Homo sapiens NIPBL, Nipped-B-like protein (entries 1 to 231 of 693)

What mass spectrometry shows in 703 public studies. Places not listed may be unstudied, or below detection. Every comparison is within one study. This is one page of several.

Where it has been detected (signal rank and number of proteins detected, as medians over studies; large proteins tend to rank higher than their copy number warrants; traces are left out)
• cervical squamous cell carcinoma cells: #190 of 6300 (1 study)
• BT-20 cells: #260 of 8100 (1 study)
• iPSC-derived neural cells: #280 of 8300 (1 study)
• Burkitt lymphoma tumor: #220 of 4900 (1 study)
• LM2 cells: #280 of 7400 (1 study)
• OCI-Ly1 cells: #350 of 7900 (1 study)
• KBM-7 cells: #370 of 7500 (1 study)
• RC-K8 cells: #400 of 7800 (1 study)
• JJN-3 cells: #420 of 8400 (1 study)
• B cells: #330 of 4900 (2 studies, 150 to 510)
• embryoid bodies: #400 of 7200 (1 study)
• D283 Med cells: #480 of 9600 (1 study)
• soleus muscle: #430 of 5800 (1 study)
• NCI-H929 cells: #560 of 8500 (1 study)
• iPSC-derived neuronal cells: #540 of 7600 (1 study)
• NALM-6 cells: #680 of 8100 (1 study)
• ARPE-19 cells: #710 of 8300 (1 study)
• 143B cells: #540 of 4500 (1 study)
• fibroblasts (Homo sapiens with Murine respirovirus): #750 of 7300 (1 study)
• THP-1 macrophages (Homo sapiens with Vaccinia virus): #760 of 7200 (1 study)
• Huh7 cells (Homo sapiens with MERS coronavirus): #790 of 6900 (1 study)
• NCI-H1568 cells: #830 of 7200 (1 study)
• iPSC-derived retinal pigment epithelium: #920 of 7600 (1 study)
• K029A cells: #860 of 6600 (1 study)
• HaCaT cells (Homo sapiens with Human alphaherpesvirus 1): #820 of 5800 (1 study)
• OVSAHO cells: #790 of 5000 (1 study)
• bone marrow plasma cells: #890 of 5900 (1 study)
• MCF7 and T47D cells: #990 of 7400 (1 study)
• Huh7 cells (Homo sapiens with Severe acute respiratory syndrome coronavirus 2): #1000 of 7600 (1 study)
• proximal tubular epithelial cells: #980 of 6400 (1 study)
• 1BR3-hTERT cells: #1100 of 7400 (1 study)
• MEL202 R625G-DEG cells: #1100 of 7900 (1 study)
• testis: #950 of 5700 (1 study)
• HFFF-TERT fibroblasts (Homo sapiens with human cytomegalovirus): #970 of 5800 (1 study)
• TIG-3 cells: #1100 of 6700 (1 study)
• T-ALL cells: #1100 of 7500 (1 study)
• N/TERT-1 keratinocytes: #1100 of 6900 (1 study)
• KYSE-270 cells: #1200 of 8300 (1 study)
• Hep3B2.1-7 cells: #1100 of 6600 (1 study)
• 293T cells: #1200 of 7600 (1 study)
• MOLT-4 cells: #1000 of 5600 (2 studies, 760 to 1300)
• 293T cells (Homo sapiens with Severe acute respiratory syndrome coronavirus 2): #1200 of 7600 (1 study)
• TEX cells: #1100 of 6800 (1 study)
• foreskin fibroblasts: #1200 of 7200 (1 study)
• cultured breast cell line: #1200 of 6900 (1 study)
• Huh7 cells (Homo sapiens with SARS coronavirus): #1200 of 6500 (1 study)
• embryonic stem cells: #1200 of 7100 (6 studies, 590 to 4200)
• CD34+ hematopoietic stem/progenitor cells: #1200 of 7000 (1 study)
• A-498 cells: #1300 of 7400 (1 study)
• Ishikawa cells: #1300 of 6800 (1 study)
• MDA-MB-231-LM2 cells: #1200 of 5600 (1 study)
• peripheral blood mononuclear cells: #1200 of 6100 (4 studies, 870 to 4100)
• BxPC-3 cells: #940 of 3400 (2 studies, 940 to 950)
• U1 cells (Homo sapiens with Human immunodeficiency virus 1): #1300 of 6400 (1 study)
• ES-2 cells: #1100 of 4800 (1 study)
• BT-549 cells: #1400 of 7000 (3 studies, 1100 to 2400)
• COR-L24 cells: #1500 of 8500 (1 study)
• HFFF-TERT fibroblasts (Homo sapiens with Human betaherpesvirus 5): #1400 of 7000 (2 studies, 1400 to 1500)
• NIH:OVCAR-3 cells: #1200 of 4900 (1 study)
• lentoid bodies: #1600 of 8700 (1 study)
• Flp-In T-REx 293 cells: #1500 of 8300 (1 study)
• SNU-423 cells: #1400 of 6600 (1 study)
• stem cell-derived cerebral organoids: #1300 of 5600 (1 study)
• iPSC-derived midbrain progenitor cells: #1400 of 6700 (1 study)
• HPAC cells: #1400 of 6100 (1 study)
• TT cells: #1600 of 8100 (1 study)
• A2780 cells: #1500 of 7300 (3 studies, 1400 to 4800)
• KM12L4a cells: #1400 of 5600 (1 study)
• pleura: #1400 of 5500 (1 study)
• osteosarcoma cells: #1500 of 7100 (1 study)
• LS180 cells: #1900 of 11000 (1 study)
• fibroblasts (Homo sapiens with Human betaherpesvirus 5): #1500 of 6900 (1 study)
• iPSC-derived cardioids: #1300 of 4600 (1 study)
• NCI-H660 cells: #1800 of 9500 (1 study)
• KMS-34 cells: #1300 of 4700 (1 study)
• mammary xenograft tumor (Homo sapiens with Mus musculus): #1700 of 8100 (1 study)
• OCI-AML3 cells: #1300 of 4300 (3 studies, 850 to 2000)
• CaOV3 cells: #1400 of 5000 (1 study)
• peripheral blood AML blasts: #1400 of 5500 (1 study)
• HFFF-TERT fibroblasts: #1600 of 6900 (2 studies, 1100 to 2200)
• NBL-S cells: #1200 of 3900 (1 study)
• IGROV1 cells: #1400 of 5200 (1 study)
• SK-BR-3 cells: #1500 of 5600 (3 studies, 1200 to 2700)
• T2 cells: #1400 of 4700 (1 study)
• HFFF-TERT fibroblasts (Homo sapiens with Vaccinia virus): #1600 of 6900 (2 studies, 1100 to 2200)
• HL-60 cells: #1500 of 5700 (3 studies, 870 to 1800)
• iPSC-derived cardiac cells: #1700 of 6800 (1 study)
• bone marrow mesenchymal stromal cells: #1500 of 5800 (1 study)
• KURAMOCHI cells: #1400 of 5100 (1 study)
• MDA-MB-468 cells: #1600 of 6200 (4 studies, 1100 to 2200)
• HLE-B3 cells: #1400 of 4600 (1 study)
• giant cell tumor of bone cells: #1800 of 7000 (1 study)
• HT-1080 cells: #1700 of 6200 (4 studies, 1300 to 2900)
• Ewing sarcoma cells: #1800 of 7300 (1 study)
• frontal lobe: #1100 of 3000 (1 study)
• LM3 cells: #1500 of 5300 (1 study)
• PLB-985 cells: #1600 of 5900 (1 study)
• THP-1 cells (Homo sapiens with Semliki Forest virus): #1500 of 4900 (1 study)
• SEM cells: #1900 of 8100 (1 study)
• gastric cancer cell lines: #1900 of 7500 (1 study)
• mesenchymal stem cells: #1800 of 6900 (2 studies, 930 to 2700)
• SW620 cells: #1800 of 6800 (3 studies, 730 to 2000)
• PL-21 cells: #1700 of 5700 (1 study)
• colon mucosa: #1500 of 4900 (1 study)
• NLF cells: #1300 of 3600 (1 study)
• hESC-derived organoids: #1900 of 7200 (1 study)
• Calu-3 cells (Homo sapiens with Severe acute respiratory syndrome coronavirus 2): #1900 of 7400 (3 studies, 1600 to 4300)
• SU.86.86 cells: #2000 of 7900 (1 study)
• iPS cells: #1400 of 3800 (4 studies, 920 to 4100)
• midbrain organoids: #1800 of 6300 (1 study)
• kidney tubular epithelial cells: #2200 of 9200 (1 study)
• iPSC-derived podocytes: #1300 of 3400 (1 study)
• renal proximal tubular epithelial cells (Homo sapiens with BK polyomavirus): #2000 of 7500 (1 study)
• RS4;11 cells: #1700 of 5800 (1 study)
• renal proximal tubular epithelial cells: #2000 of 7500 (1 study)
• tumor: #1800 of 6200 (1 study)
• ML-2 cells: #1800 of 5800 (1 study)
• UT-7 cells: #1800 of 5900 (1 study)
• 1321N1 cells: #2400 of 11000 (1 study)
• Ewing sarcoma xenograft tumors (Homo sapiens with Mus musculus): #1800 of 5600 (1 study)
• Panc 10.05 cells: #1700 of 5500 (1 study)
• SiHa cells (Homo sapiens with Human papillomavirus type 16): #1500 of 3900 (1 study)
• breast: #1800 of 5900 (1 study)
• OCI-AML2 cells: #1700 of 5200 (2 studies, 1700 to 1800)
• CHME3 cells: #1500 of 3800 (1 study)
• NB1 cells: #2200 of 8300 (2 studies, 400 to 3900)
• SK-N-BE(2) cells (Homo sapiens with Human alphaherpesvirus 3): #1800 of 5600 (1 study)
• AsPC-1 cells: #2000 of 6700 (1 study)
• EOL-1 cells: #1800 of 5900 (1 study)
• naive T cells: #1800 of 5400 (1 study)
• peripheral blood leukemia cells: #1800 of 5600 (3 studies, 1500 to 1900)
• KCNR cells: #2300 of 8700 (1 study)
• Merkel cell carcinoma xenograft tumor (Homo sapiens with Mus musculus): #2500 of 11000 (1 study)
• medulloblastoma tumor: #2200 of 8300 (1 study)
• medulloblastoma: #2100 of 7700 (2 studies, 2100 to 2200)
• SNU-C5 cells (Homo sapiens with Escherichia coli): #2300 of 9100 (1 study)
• Hs 578T cells: #1800 of 5600 (2 studies, 1400 to 2300)
• acute myeloid leukemia cells: #1600 of 4300 (1 study)
• ovarian clear cell carcinoma cells: #1900 of 6100 (1 study)
• SET-2 cells: #1900 of 5900 (1 study)
• CD4+ T cells: #2200 of 7700 (2 studies, 1200 to 3200)
• monocyte-derived macrophages: #1900 of 6300 (2 studies, 890 to 3000)
• A549 cells (Homo sapiens with Simian adenovirus Y25 with Severe acute respiratory syndrome coronavirus 2): #2000 of 6400 (1 study)
• dermal fibroblasts: #2000 of 6400 (3 studies, 1500 to 5000)
• skin tumor: #2000 of 6500 (1 study)
• CHP-212 cells: #1100 of 1900 (1 study)
• SF188 cells: #1300 of 2800 (1 study)
• SK-MEL-28 cells: #2600 of 11000 (1 study)
• cultured cancer cells: #2300 of 8300 (1 study)
• UM-UC-3 cells: #1800 of 5200 (1 study)
• SIG-M5 cells: #1900 of 5800 (1 study)
• ME-1 cells: #1900 of 5800 (1 study)
• OCI-AML5 cells: #1900 of 5900 (1 study)
• MDA-MB-231 cells: #2000 of 6200 (17 studies, middle half 1600 to 2700)
• PANC-1 cells: #2100 of 7200 (4 studies, 1400 to 5000)
• T-REx-293 cells: #2100 of 7100 (2 studies, 2000 to 2200)
• THP-1 cells: #1800 of 5100 (15 studies, middle half 1300 to 2400)
• NB4 cells: #1800 of 4900 (2 studies, 1700 to 1900)
• LP-1 cells: #2300 of 8100 (1 study)
• HEL92.1.7 cells: #2000 of 5800 (1 study)
• iPSC-derived microglia: #2100 of 6700 (2 studies, 1200 to 3000)
• SKM-1 cells: #2000 of 6000 (1 study)
• SH-SY5Y cells: #2300 of 7500 (12 studies, middle half 1900 to 3400)
• Huh7 cells: #2200 of 7400 (9 studies, middle half 1600 to 3600)
• SNU-C5 cells: #2300 of 8000 (1 study)
• MAST109 cells: #2400 of 8700 (1 study)
• 22Rv1 cells: #1900 of 5100 (4 studies, 1200 to 3300)
• Caco-2 cells (Homo sapiens with Severe acute respiratory syndrome coronavirus 2): #1900 of 5200 (3 studies, 1800 to 2600)
• VCaP cells: #2100 of 6300 (2 studies, 1600 to 2500)
• LX-2 cells: #2200 of 7300 (2 studies, 2100 to 2300)
• A673 cells: #2000 of 5900 (2 studies, 1600 to 2400)
• QBI-293 cells: #2200 of 7000 (1 study)
• KM12SM cells: #2100 of 6700 (1 study)
• prostate cancer cells: #2400 of 8400 (2 studies, 1100 to 3700)
• CuFi-5 cells: #1600 of 3700 (1 study)
• osteoblasts: #2200 of 7100 (1 study)
• meningioma: #1200 of 2100 (1 study)
• fibroblasts: #2300 of 7300 (3 studies, 790 to 2600)
• HEK293T cells: #2100 of 6200 (29 studies, middle half 1600 to 3000)
• BE(2)-C cells: #2000 of 5400 (2 studies, 700 to 3200)
• SaOS-2 cells: #2200 of 7000 (1 study)
• HEK293T cells (Homo sapiens with Severe acute respiratory syndrome coronavirus 2): #1900 of 5200 (1 study)
• OPM-2 cells: #2400 of 8100 (1 study)
• OECM-1 cells: #2200 of 6700 (1 study)
• HEL cells: #2000 of 5500 (1 study)
• Mast97 cells: #2500 of 8700 (1 study)
• CD4+CCR6+ T cells: #1900 of 5000 (1 study)
• OVCAR-8 cells: #2100 of 6300 (2 studies, 1300 to 3000)
• pancreatic neuroendocrine neoplasm: #2300 of 7000 (1 study)
• synovial fibroblasts: #2100 of 6000 (1 study)
• lung: #2700 of 9800 (2 studies, 2000 to 3400)
• U937 cells: #2100 of 5800 (5 studies, 400 to 2700)
• urothelial cells (Homo sapiens with BK polyomavirus): #2400 of 7500 (1 study)
• urothelial cells: #2400 of 7500 (1 study)
• SUM159PT cells: #2100 of 6000 (4 studies, 980 to 2400)
• induced pluripotent stem cells: #2400 of 7700 (15 studies, middle half 1800 to 3200)
• Kasumi-1 cells: #2000 of 5200 (2 studies, 1900 to 2000)
• urine: #1300 of 2300 (1 study)
• memory T cells: #2100 of 5500 (1 study)
• Mono-Mac-6 cells: #2200 of 6000 (1 study)
• intracellular in epithelial cells (Pseudomonas aeruginosa with Homo sapiens): #1800 of 4200 (1 study)
• KG-1a cells: #2200 of 6000 (1 study)
• skin-derived mast cells: #1800 of 4100 (1 study)
• LNCaP AI cells: #2300 of 6700 (1 study)
• DAOY cells: #2400 of 7000 (1 study)
• retinal pigment epithelium: #2400 of 7100 (1 study)
• fibroblasts (Homo sapiens with human cytomegalovirus): #2300 of 6600 (1 study)
• T47D cells: #2100 of 5700 (4 studies, 1300 to 3000)
• MM6 cells: #2200 of 5900 (1 study)
• choroid plexus organoids: #2200 of 6300 (1 study)
• AML cells: #2200 of 5800 (4 studies, 590 to 4200)
• SW480 and SW620 cells: #1700 of 3700 (1 study)
• valve interstitial cells: #2500 of 7600 (1 study)
• MIA PaCa-2 cells: #2200 of 6100 (7 studies, 930 to 3000)
• HFFF2 cells (Homo sapiens with Human betaherpesvirus 5): #2400 of 6800 (1 study)
• A549-ACE2 cells (Homo sapiens with Severe acute respiratory syndrome-related coronavirus): #2200 of 5700 (1 study)
• cortical plate: #1500 of 2600 (1 study)
• MD55A3 cells: #2600 of 7700 (1 study)
• K562 cells: #2300 of 6200 (19 studies, middle half 1700 to 2800)
• LPS141 cells: #2400 of 6600 (1 study)
• U251 cells: #2200 of 5700 (2 studies, 1900 to 2600)
• ventricular zone: #1500 of 2600 (1 study)
• glioma stem cells: #2800 of 8500 (2 studies, 2400 to 3100)
• HaCaT cells: #2700 of 8400 (3 studies, 840 to 4000)
• A549-ACE2 cells (Homo sapiens with Severe acute respiratory syndrome coronavirus 2): #2300 of 6000 (2 studies, 2100 to 2600)
• A549-ACE2 cells: #2300 of 6000 (2 studies, 2100 to 2600)
• neural progenitor cells: #2600 of 7300 (3 studies, 2200 to 4100)
• WaGa cells (Homo sapiens with Merkel cell polyomavirus): #2000 of 4200 (1 study)
• PeTa cells: #1800 of 3700 (1 study)
• KG-1 cells: #2400 of 6000 (1 study)
• PEO1 cells: #2400 of 6300 (1 study)